== Bos taurus ACAA1, Acetyl-CoA acyltransferase 1 [Q3ZC41] ==

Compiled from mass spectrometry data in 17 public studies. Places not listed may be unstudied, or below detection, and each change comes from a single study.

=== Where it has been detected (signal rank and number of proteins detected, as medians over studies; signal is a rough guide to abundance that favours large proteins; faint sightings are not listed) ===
  kidney  #46 of 5200 (1 study)
  4-6 cell embryo  #140 of 1600 (1 study)
  embryo  #190 of 1700 (1 study)
  8-12 cell embryo  #200 of 1600 (1 study)
  oocytes  #290 of 840 (1 study)
  granulosa cells  #700 of 4100 (1 study)
  corpus luteum  #590 of 1700 (1 study)
  blastocyst  #670 of 2200 (2 studies, 230 to 1100)
  rumen epithelium  #990 of 3000 (1 study)
  cumulus cells  #970 of 2100 (1 study)
  testis  #1400 of 4400 (1 study)
  anterior pituitary  #1500 of 3800 (1 study)
  arcuate nucleus  #1700 of 4300 (1 study)
  milk somatic cells  #1100 of 1500 (1 study)
  submandibular gland  #1700 of 3100 (1 study)
  MDBK cells (Bos taurus with Caprine alphaherpesvirus 1)  #1800 of 3100 (1 study)
  MDBK cells  #1800 of 3100 (1 study)
  myoblasts  #2400 of 4800 (1 study)

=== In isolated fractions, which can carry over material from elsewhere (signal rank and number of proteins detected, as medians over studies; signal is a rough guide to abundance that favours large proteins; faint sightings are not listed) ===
  rod outer segments, membranes  #610 of 2900 (1 study)